# Human synovial sarcoma versus undifferentiated pleomorphic sarcoma: FFPE tumour proteome

Formalin-fixed, paraffin-embedded primary tumours resected from patients with synovial sarcoma were compared with tumours from patients with undifferentiated pleomorphic sarcoma (UPS), using SWATH mass spectrometry. Synovial sarcoma is defined by the SS18–SSX fusion oncoprotein, which alters chromatin remodelling complexes. UPS lacks a defined line of differentiation and is frequently infiltrated by immune cells.

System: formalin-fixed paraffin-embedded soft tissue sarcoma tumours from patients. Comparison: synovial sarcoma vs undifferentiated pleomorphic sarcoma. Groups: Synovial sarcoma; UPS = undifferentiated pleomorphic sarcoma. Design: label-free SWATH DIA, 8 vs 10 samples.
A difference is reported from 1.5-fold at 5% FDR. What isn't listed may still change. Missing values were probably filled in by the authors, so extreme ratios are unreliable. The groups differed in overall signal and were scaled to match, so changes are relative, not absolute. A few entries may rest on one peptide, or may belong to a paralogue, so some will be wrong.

Of 2921 proteins compared, 186 were higher and 165 lower in “Synovial sarcoma” than in “UPS”.

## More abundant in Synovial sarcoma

| gene | fold change | same direction in |
| --- | --- | --- |
| FBXO2 | 14-fold | 8/8 |
| ISYNA1 | 6.3-fold | 8/8 |
| PAFAH1B3 | 3.5-fold | 8/8 |
| WNK1 | 3.3-fold | 8/8 |
| CRIP1 | 3.1-fold | 6/8 |
| H1-0 | 3-fold | 7/8 |
| ILF3 | 2.9-fold | 8/8 |
| H2BC5/H2BC4/H2BC18/… | 2.8-fold | 8/8 |
| SEPHS1 | 2.8-fold | 8/8 |
| FUBP1 | 2.6-fold | 8/8 |
| CADM1 | 2.6-fold | 8/8 |
| CIRBP | 2.6-fold | 7/8 |
| GFRA1 | 2.6-fold | 8/8 |
| HP1BP3 | 2.6-fold | 8/8 |
| PSPC1 | 2.5-fold | 8/8 |
| HNRNPD | 2.5-fold | 8/8 |
| MARCKSL1 | 2.5-fold | 8/8 |
| HNRNPC | 2.4-fold | 8/8 |
| RNPS1 | 2.4-fold | 8/8 |
| TAF15 | 2.4-fold | 8/8 |
| SNRNP70 | 2.4-fold | 8/8 |
| HNRNPH1 | 2.3-fold | 8/8 |
| SRSF3 | 2.3-fold | 8/8 |
| HNRNPR | 2.3-fold | 8/8 |
| HNRNPU | 2.3-fold | 7/8 |
| PRDX2 | 2.2-fold | 8/8 |
| TRIM28 | 2.2-fold | 8/8 |
| HNRNPA3 | 2.2-fold | 8/8 |
| HNRNPDL | 2.2-fold | 8/8 |
| CLIC3 | 2.2-fold | 8/8 |
| SRSF1 | 2.2-fold | 8/8 |
| KHDRBS1 | 2.2-fold | 8/8 |
| PEBP1 | 2.2-fold | 8/8 |
| H1-4 | 2.2-fold | 8/8 |
| TCEAL3 | 2.2-fold | 6/8 |
| ILF2 | 2.2-fold | 8/8 |
| SRP14 | 2.2-fold | 8/8 |
| ANP32A | 2.2-fold | 8/8 |
| GLTP | 2.2-fold | 7/8 |
| SRSF7 | 2.2-fold | 8/8 |
| GSTP1 | 2.2-fold | 8/8 |
| HNRNPA1 | 2.1-fold | 8/8 |
| ELAVL1 | 2.1-fold | 8/8 |
| HDGFL3 | 2.1-fold | 8/8 |
| GAR1 | 2.1-fold | 8/8 |
| FUS | 2.1-fold | 8/8 |
| HNRNPK | 2.1-fold | 8/8 |
| SRSF9 | 2.1-fold | 8/8 |
| SRP9 | 2.1-fold | 8/8 |
| KHSRP | 2.1-fold | 8/8 |
| ABHD14B | 2-fold | 8/8 |
| GLO1 | 2-fold | 8/8 |
| TPI1 | 2-fold | 8/8 |
| H2AC11/H2AC7/H2AC12/… | 2-fold | 8/8 |
| HNRNPL | 2-fold | 8/8 |
| DDX17 | 2-fold | 7/8 |
| MSI2 | 2-fold | 8/8 |
| SSB | 2-fold | 8/8 |
| FKBP3 | 2-fold | 8/8 |
| SKP1 | 2-fold | 8/8 |
| RPS29 | 2-fold | 8/8 |
| MIF | 2-fold | 8/8 |
| FLYWCH2 | 2-fold | 8/8 |
| NFYB | 2-fold | 8/8 |
| CFDP1 | 2-fold | 7/8 |
| PCBP2 | 1.9-fold | 8/8 |
| HSPH1 | 1.9-fold | 7/8 |
| NCL | 1.9-fold | 8/8 |
| SET | 1.9-fold | 8/8 |
| HDDC3 | 1.9-fold | 7/8 |
| SNRPD3 | 1.9-fold | 8/8 |
| ZNF207 | 1.9-fold | 8/8 |
| CRIP2 | 1.9-fold | 6/8 |
| PRKDC | 1.9-fold | 8/8 |
| XRCC5 | 1.9-fold | 7/8 |
| SFPQ | 1.9-fold | 8/8 |
| HMGB1 | 1.9-fold | 8/8 |
| NXN | 1.9-fold | 7/8 |
| ARPP19 | 1.9-fold | 7/8 |
| RCN2 | 1.9-fold | 8/8 |
| GDI1 | 1.9-fold | 8/8 |
| RBMX | 1.9-fold | 8/8 |
| HNRNPM | 1.9-fold | 8/8 |
| HNRNPUL1 | 1.9-fold | 7/8 |
| ALDH7A1 | 1.9-fold | 8/8 |
| SRSF11 | 1.9-fold | 8/8 |
| SELENOH | 1.9-fold | 8/8 |
| XRCC6 | 1.9-fold | 8/8 |
| H2AC21 | 1.9-fold | 7/8 |
| SARNP | 1.8-fold | 8/8 |
| GSTM2 | 1.8-fold | 7/8 |
| CDC42EP5 | 1.8-fold | 8/8 |
| GSTM3 | 1.8-fold | 8/8 |
| PTBP1 | 1.8-fold | 8/8 |
| SRSF2 | 1.8-fold | 8/8 |
| CRMP1 | 1.8-fold | 7/8 |
| RPE | 1.8-fold | 8/8 |
| PAFAH1B2 | 1.8-fold | 8/8 |
| TUBB4A | 1.8-fold | 8/8 |
| SNU13 | 1.8-fold | 8/8 |
| GGCT | 1.8-fold | 7/8 |
| NUTF2 | 1.8-fold | 8/8 |
| SRSF4 | 1.8-fold | 8/8 |
| LSM3 | 1.8-fold | 8/8 |
| IMPDH2 | 1.8-fold | 8/8 |
| LMNB2 | 1.8-fold | 8/8 |
| SERBP1 | 1.8-fold | 8/8 |
| MLF2 | 1.8-fold | 8/8 |
| LDHB | 1.8-fold | 8/8 |
| CREB1 | 1.8-fold | 8/8 |
| SNRPA | 1.8-fold | 8/8 |
| TIA1 | 1.8-fold | 8/8 |
| TARDBP | 1.7-fold | 8/8 |
| NAXE | 1.7-fold | 8/8 |
| SF1 | 1.7-fold | 8/8 |
| SNRPD2 | 1.7-fold | 8/8 |
| SF3B2 | 1.7-fold | 8/8 |
| RBBP7 | 1.7-fold | 8/8 |
| ZRANB2 | 1.7-fold | 8/8 |
| YAP1 | 1.7-fold | 8/8 |
| USP5 | 1.7-fold | 8/8 |
| LSM6 | 1.7-fold | 8/8 |
| DNPH1 | 1.7-fold | 8/8 |
| CRK | 1.7-fold | 8/8 |
| SAE1 | 1.7-fold | 8/8 |
| C1QBP | 1.7-fold | 7/8 |
| ALYREF | 1.7-fold | 8/8 |
| PPIG | 1.7-fold | 8/8 |
| SF3A1 | 1.7-fold | 8/8 |
| DRAP1 | 1.7-fold | 8/8 |
| ENY2 | 1.7-fold | 8/8 |
| HNRNPH3 | 1.7-fold | 8/8 |
| FUBP3 | 1.7-fold | 8/8 |
| ANP32E | 1.7-fold | 8/8 |
| PDXP | 1.7-fold | 7/8 |
| H1-10 | 1.7-fold | 8/8 |
| MYEF2 | 1.7-fold | 7/8 |
| FARSB | 1.7-fold | 8/8 |
| RBM14 | 1.7-fold | 8/8 |
| DDX39A | 1.7-fold | 7/8 |
| MACROH2A1 | 1.7-fold | 8/8 |
| TMPO | 1.7-fold | 8/8 |
| FAM98B | 1.7-fold | 8/8 |
| MED30 | 1.7-fold | 8/8 |
| GPX7 | 1.6-fold | 8/8 |
| LRRC47 | 1.6-fold | 7/8 |
| PRPF6 | 1.6-fold | 8/8 |
| MYG1 | 1.6-fold | 8/8 |
| IAH1 | 1.6-fold | 7/8 |
| CNPY2 | 1.6-fold | 8/8 |
| PABPN1 | 1.6-fold | 8/8 |
| HNRNPA0 | 1.6-fold | 8/8 |
| TXLNA | 1.6-fold | 7/8 |
| SMARCA2 | 1.6-fold | 8/8 |
| APEX1 | 1.6-fold | 8/8 |
| CBX1 | 1.6-fold | 8/8 |
| SYNCRIP | 1.6-fold | 8/8 |
| UBQLN2 | 1.6-fold | 8/8 |
| RBM12 | 1.6-fold | 8/8 |
| LMNB1 | 1.6-fold | 8/8 |
| SRSF5 | 1.6-fold | 8/8 |
| ANP32B | 1.6-fold | 8/8 |
| NT5C | 1.6-fold | 8/8 |
| ACIN1 | 1.6-fold | 8/8 |
| AKR7A2 | 1.6-fold | 8/8 |
| SNRPE | 1.6-fold | 8/8 |
| C11orf54 | 1.6-fold | 8/8 |
| DPY30 | 1.6-fold | 8/8 |
| MTDH | 1.6-fold | 8/8 |
| TCEA1 | 1.6-fold | 8/8 |
| NUDT21 | 1.6-fold | 7/8 |
| MYO1G | 1.6-fold | 8/8 |
| RTRAF | 1.6-fold | 8/8 |
| UBE2I | 1.6-fold | 7/8 |
| DHX9 | 1.6-fold | 8/8 |
| EWSR1 | 1.6-fold | 8/8 |
| FARSA | 1.5-fold | 8/8 |
| HNRNPH2 | 1.5-fold | 7/8 |
| CPSF6 | 1.5-fold | 8/8 |
| PRPF19 | 1.5-fold | 8/8 |
| TRA2B | 1.5-fold | 8/8 |
| BANF1 | 1.5-fold | 8/8 |
| COPS8 | 1.5-fold | 8/8 |
| GSTM1 | 1.5-fold | 7/8 |
| PUF60 | 1.5-fold | 8/8 |
| FBN2 | 1.5-fold | 8/8 |

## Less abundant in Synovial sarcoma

| symbol | fold change | same direction in |
| --- | --- | --- |
| GPNMB | 11-fold | 8/8 |
| ANXA1 | 11-fold | 8/8 |
| LCP1 | 6.5-fold | 8/8 |
| F13A1 | 5.9-fold | 8/8 |
| S100A4 | 5.6-fold | 8/8 |
| CD163 | 5.4-fold | 8/8 |
| TYMP | 5.1-fold | 8/8 |
| CD14 | 5-fold | 8/8 |
| HLA-B | 4.8-fold | 8/8 |
| SIRT5 | 4.5-fold | 7/8 |
| CORO1A | 4-fold | 8/8 |
| CTSB | 3.8-fold | 8/8 |
| LAP3 | 3.8-fold | 8/8 |
| SOD2 | 3.8-fold | 8/8 |
| B2M | 3.6-fold | 8/8 |
| HLA-DRA | 3.6-fold | 8/8 |
| CD44 | 3.6-fold | 8/8 |
| ARL6IP4 | 3.6-fold | 8/8 |
| AIF1 | 3.4-fold | 8/8 |
| S100A6 | 3.3-fold | 7/8 |
| DCN | 3.3-fold | 8/8 |
| CNOT9 | 3.1-fold | 8/8 |
| ANXA11 | 3.1-fold | 8/8 |
| UGDH | 3.1-fold | 8/8 |
| HLA-A | 3.1-fold | 8/8 |
| IQGAP1 | 3.1-fold | 8/8 |
| LGALS3 | 3.1-fold | 8/8 |
| KCTD12 | 3-fold | 8/8 |
| HCLS1 | 2.9-fold | 8/8 |
| PLS3 | 2.9-fold | 8/8 |
| IFI30 | 2.8-fold | 8/8 |
| HLA-DRB1 | 2.8-fold | 8/8 |
| MSN | 2.8-fold | 8/8 |
| AKR1C1 | 2.7-fold | 8/8 |
| CAP1 | 2.7-fold | 8/8 |
| SH3BGRL3 | 2.7-fold | 8/8 |
| FCER1G | 2.6-fold | 7/8 |
| GNG2 | 2.6-fold | 8/8 |
| ARPC1B | 2.5-fold | 8/8 |
| CHMP4A | 2.5-fold | 8/8 |
| TAGLN2 | 2.5-fold | 8/8 |
| GSN | 2.5-fold | 8/8 |
| COTL1 | 2.5-fold | 8/8 |
| BRK1 | 2.5-fold | 8/8 |
| FCGR3A | 2.5-fold | 8/8 |
| ANXA4 | 2.4-fold | 8/8 |
| S100A13 | 2.4-fold | 7/8 |
| WARS1 | 2.4-fold | 8/8 |
| DAB2 | 2.4-fold | 8/8 |
| APOL2 | 2.3-fold | 8/8 |
| GLRX | 2.3-fold | 8/8 |
| WIPF1 | 2.3-fold | 8/8 |
| RAP2B | 2.3-fold | 8/8 |
| CPVL | 2.3-fold | 8/8 |
| LAIR1 | 2.3-fold | 8/8 |
| IQGAP2 | 2.3-fold | 8/8 |
| ARHGDIB | 2.3-fold | 8/8 |
| PEPD | 2.3-fold | 8/8 |
| LAMP2 | 2.3-fold | 8/8 |
| RFC3 | 2.2-fold | 7/8 |
| NAGK | 2.2-fold | 8/8 |
| CNDP2 | 2.2-fold | 8/8 |
| ARPC4 | 2.2-fold | 8/8 |
| CTSD | 2.2-fold | 8/8 |
| DPYSL3 | 2.2-fold | 8/8 |
| ITGB5 | 2.2-fold | 8/8 |
| NCSTN | 2.2-fold | 8/8 |
| GLIPR2 | 2.2-fold | 8/8 |
| ITGB2 | 2.1-fold | 8/8 |
| ACTR2 | 2.1-fold | 8/8 |
| ZYX | 2.1-fold | 8/8 |
| S100A11 | 2.1-fold | 7/8 |
| ARHGAP1 | 2.1-fold | 8/8 |
| GMFG | 2.1-fold | 8/8 |
| NAMPT | 2.1-fold | 8/8 |
| ATP6V1B2 | 2.1-fold | 8/8 |
| PSMB9 | 2.1-fold | 8/8 |
| TMSB10 | 2.1-fold | 8/8 |
| APOE | 2-fold | 7/8 |
| PLTP | 2-fold | 8/8 |
| LGMN | 2-fold | 8/8 |
| PSMD11 | 2-fold | 8/8 |
| ARPC2 | 2-fold | 8/8 |
| RDX | 2-fold | 8/8 |
| ANXA2 | 2-fold | 8/8 |
| HLA-C | 2-fold | 8/8 |
| GSTO1 | 2-fold | 8/8 |
| TPP1 | 2-fold | 7/8 |
| CTSS | 2-fold | 8/8 |
| RCN3 | 2-fold | 8/8 |
| P4HB | 2-fold | 8/8 |
| ATP6V1A | 2-fold | 8/8 |
| ACTR3 | 1.9-fold | 8/8 |
| HLA-DPA1 | 1.9-fold | 8/8 |
| CLTA | 1.9-fold | 8/8 |
| CTSC | 1.9-fold | 8/8 |
| ARPC3 | 1.9-fold | 8/8 |
| FSTL1 | 1.9-fold | 8/8 |
| CASP1 | 1.9-fold | 8/8 |
| VAT1 | 1.9-fold | 8/8 |
| CAT | 1.9-fold | 8/8 |
| TLN1 | 1.9-fold | 8/8 |
| RHOG | 1.9-fold | 8/8 |
| HLA-DQB1 | 1.9-fold | 8/8 |
| NPEPL1 | 1.9-fold | 8/8 |
| CTSZ | 1.9-fold | 8/8 |
| SART3 | 1.9-fold | 8/8 |
| BIN1 | 1.8-fold | 8/8 |
| UBR4 | 1.8-fold | 8/8 |
| MYH9 | 1.8-fold | 8/8 |
| RAC1 | 1.8-fold | 8/8 |
| NAPA | 1.8-fold | 8/8 |
| EZR | 1.8-fold | 8/8 |
| RPS27 | 1.8-fold | 8/8 |
| SERPINB1 | 1.8-fold | 8/8 |
| DNM2 | 1.8-fold | 8/8 |
| ARPC5 | 1.8-fold | 8/8 |
| IL4I1 | 1.8-fold | 7/8 |
| PGD | 1.8-fold | 7/8 |
| STXBP1 | 1.8-fold | 7/8 |
| SNX3 | 1.8-fold | 8/8 |
| HAPLN1 | 1.7-fold | 8/8 |
| ANXA5 | 1.7-fold | 8/8 |
| CD74 | 1.7-fold | 8/8 |
| ATL3 | 1.7-fold | 8/8 |
| MVP | 1.7-fold | 8/8 |
| PSMD12 | 1.7-fold | 8/8 |
| SNX2 | 1.7-fold | 8/8 |
| IFITM3 | 1.7-fold | 8/8 |
| PRKAR1A | 1.7-fold | 8/8 |
| NCEH1 | 1.7-fold | 8/8 |
| WDR1 | 1.7-fold | 8/8 |
| CAPZB | 1.7-fold | 8/8 |
| C1QC | 1.7-fold | 7/8 |
| STAT1 | 1.7-fold | 8/8 |
| PSME1 | 1.7-fold | 8/8 |
| DPP4 | 1.7-fold | 8/8 |
| ACTC1 | 1.7-fold | 8/8 |
| NUP93 | 1.7-fold | 8/8 |
| ERO1A | 1.7-fold | 8/8 |
| HDHD3 | 1.7-fold | 8/8 |
| SNX6 | 1.6-fold | 8/8 |
| AEBP1 | 1.6-fold | 8/8 |
| TPMT | 1.6-fold | 7/8 |
| POTEJ | 1.6-fold | 8/8 |
| YWHAH | 1.6-fold | 8/8 |
| RBM27 | 1.6-fold | 8/8 |
| DNASE2 | 1.6-fold | 8/8 |
| BAG3 | 1.6-fold | 7/8 |
| PYGL | 1.6-fold | 8/8 |
| BAG2 | 1.6-fold | 8/8 |
| RETN | 1.6-fold | 7/8 |
| RTN4 | 1.6-fold | 8/8 |
| ITGA5 | 1.6-fold | 8/8 |
| ATP6V1E1 | 1.6-fold | 8/8 |
| CAPZA2 | 1.5-fold | 8/8 |
| SNX9 | 1.5-fold | 8/8 |
| COLGALT1 | 1.5-fold | 8/8 |
| ETHE1 | 1.5-fold | 7/8 |
| RAB9A | 1.5-fold | 8/8 |
| LAMP1 | 1.5-fold | 8/8 |
| AOC3 | 1.5-fold | 8/8 |
| PLXDC2 | 1.5-fold | 8/8 |
| SPARC | 1.5-fold | 8/8 |
| RAP1B | 1.5-fold | 8/8 |

Synovial sarcoma is richer in RNA-binding and splicing proteins, including many hnRNPs, SRSF3, SNRNP70 and TAF15, as well as in histones. This fits a densely cellular tumour with a high nuclear-to-cytoplasmic ratio. The proteins higher in UPS include macrophage and antigen-presentation proteins (CD163, CD14, AIF1, HLA class I and II, beta-2-microglobulin), so infiltrating immune cells contribute to the contrast.